**OCT1, Mitochondrial intermediate peptidase, Saccharomyces cerevisiae [P35999]**

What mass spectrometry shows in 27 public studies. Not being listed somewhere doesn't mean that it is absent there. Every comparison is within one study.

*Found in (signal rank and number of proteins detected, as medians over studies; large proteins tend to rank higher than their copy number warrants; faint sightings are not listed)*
• meiotic cells — rank 1200 of 2600 (1 study)
• cultured cells — rank 1600 of 3700 (18 studies, middle half 1300 to 2100)

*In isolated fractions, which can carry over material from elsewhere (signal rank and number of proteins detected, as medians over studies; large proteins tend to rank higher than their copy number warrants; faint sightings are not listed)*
• cultured cells, mitochondria — rank 550 of 2100 (4 studies, 180 to 880)

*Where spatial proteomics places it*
• mitochondrion — yeast cells

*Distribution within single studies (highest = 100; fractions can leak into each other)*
• fractions of cultured cells: 3,000 g pellet 100, 1,000 g pellet 78, 6,000 g pellet 22

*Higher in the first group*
• whole-cell extracts of Saccharomyces cerevisiae cells sorted by replicative age; replicatively aged vs young cells, both under caloric restriction: 2.9-fold (n=3)
• Saccharomyces cerevisiae W303-derived yeast cells; pho81 deletion vs wild type, both under phosphate starvation: 1.6-fold (n=3)
• Saccharomyces cerevisiae W303-derived yeast cells; atg13 pho81 double deletion vs wild type, both under phosphate starvation: 1.6-fold (n=3)
• Saccharomyces cerevisiae cells; ethanol vs glucose as carbon source, wild type: quantified only in WT ethanol (n=4)
• whole cells of Saccharomyces cerevisiae strain BY4741; oleate vs glucose as carbon source: 1.8-fold (n=4)

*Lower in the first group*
• Saccharomyces cerevisiae chemostat cultures at dilution rate 0.2 per hour; nitrogen limitation (C/N 30) vs carbon limitation: 1.4-fold (n=2)
• Saccharomyces cerevisiae chemostat cultures at dilution rate 0.2 per hour; nitrogen limitation (C/N 50) vs carbon limitation: 1.6-fold (n=2)
• Saccharomyces cerevisiae chemostat cultures at dilution rate 0.2 per hour; nitrogen limitation (C/N 115) vs carbon limitation: 1.8-fold (n=2)
• mitochondria isolated from Saccharomyces cerevisiae YPH499 cells; 37 °C vs 23 °C in wild type: 2.4-fold (n=4)

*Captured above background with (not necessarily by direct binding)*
• streptavidin pull-downs of desthiobiotin-labeled proteins from Saccharomyces cerevisiae cells; DestniID-Odc1 proximity labeling vs empty-vector control: quantified only in DestniID-Odc1 (n=3)